Title: UTRN (Utrophin), Chlorocebus sabaeus

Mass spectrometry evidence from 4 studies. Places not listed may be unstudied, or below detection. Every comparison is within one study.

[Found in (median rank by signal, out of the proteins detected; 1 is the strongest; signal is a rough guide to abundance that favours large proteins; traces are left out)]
Vero E6 cells [no. 200 of 5100 (2 studies, 88 to 310)]
Vero E6 cells (Chlorocebus sabaeus with Severe acute respiratory syndrome coronavirus 2) [no. 310 of 4400 (3 studies, 80 to 800)]
COS-7 cells [no. 1900 of 7900 (1 study)]